== Pseudomonas putida PP_3291, Metallo-beta-lactamase family protein [Q88HR2] ==

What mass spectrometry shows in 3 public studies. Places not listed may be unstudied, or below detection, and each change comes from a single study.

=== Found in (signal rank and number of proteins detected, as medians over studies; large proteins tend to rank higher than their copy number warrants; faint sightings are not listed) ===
• cultured cells: rank 1300 of 3200 (2 studies, 750 to 1800)

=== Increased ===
• 24 h vs 8 h in deepwell plates [Pseudomonas putida KT2440 engineered strain 2595]: 3.4-fold (n=3)
• 48 h vs 8 h in deepwell plates [Pseudomonas putida KT2440 engineered strain 2595]: 2.8-fold (n=3)
• 24 h vs 8 h in tubes [Pseudomonas putida KT2440 engineered strain 2595]: 5.5-fold (n=3)
• 48 h vs 8 h in tubes [Pseudomonas putida KT2440 engineered strain 2595]: 7-fold (n=3)